**CDPK1 Calcium-dependent protein kinase 1 in Chlamydomonas reinhardtii**

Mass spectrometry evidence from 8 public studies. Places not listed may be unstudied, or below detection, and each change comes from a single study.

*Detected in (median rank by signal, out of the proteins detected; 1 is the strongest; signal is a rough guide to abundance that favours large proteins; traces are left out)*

  cultured cells | rank 400 of 1300 (6 studies, 220 to 520)

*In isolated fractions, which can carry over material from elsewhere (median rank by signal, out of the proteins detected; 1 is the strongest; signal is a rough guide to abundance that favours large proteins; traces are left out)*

  cultured cells, extracellular vesicles | rank 100 of 1400 (1 study)
  flagella, membrane and matrix | rank 97 of 560 (1 study)